# Dmel\CG43402 – MIP12608p, Drosophila melanogaster

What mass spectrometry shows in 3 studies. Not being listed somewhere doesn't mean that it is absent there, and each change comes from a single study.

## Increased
  POLγ exonuclease-deficient mtDNA mutator vs tamas wild-type control [fat body of third instar Drosophila melanogaster larvae]: 26x (n=4)
  salm knockdown vs wild type [indirect flight muscles of adult Drosophila melanogaster]: 1.6x (n=2)
  POLγ exonuclease-deficient mtDNA mutator vs tamas wild-type control [whole third instar Drosophila melanogaster larvae]: 78x (n=4)
  Lsp2 knockdown vs control [Drosophila melanogaster prepupae]: quantified only in prepupa Lsp2 KD (n=6)

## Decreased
  heterozygous atg2 mutation vs mtDNA mutator alone [whole third instar Drosophila melanogaster larvae]: 13x (n=4)
  heterozygous dilp1 mutation vs mtDNA mutator alone [whole third instar Drosophila melanogaster larvae]: 3x (n=4)